# PA4625 Filamentous haemagglutinin FhaB/tRNA nuclease CdiA-like TPS domain-containing protein, Pseudomonas aeruginosa

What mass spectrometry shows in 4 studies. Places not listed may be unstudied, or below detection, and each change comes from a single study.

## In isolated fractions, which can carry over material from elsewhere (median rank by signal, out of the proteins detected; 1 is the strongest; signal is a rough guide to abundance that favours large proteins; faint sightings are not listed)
cultured cells, culture medium  #7 of 440 (3 studies, 1 to 39)
cultured cells, extracellular vesicles  #220 of 1200 (1 study)

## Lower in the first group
extracellular proteins from Pseudomonas aeruginosa PA14 cultures in minimal medium | analog C01 vs 3O-C12-HSL | 3.4× (n=6)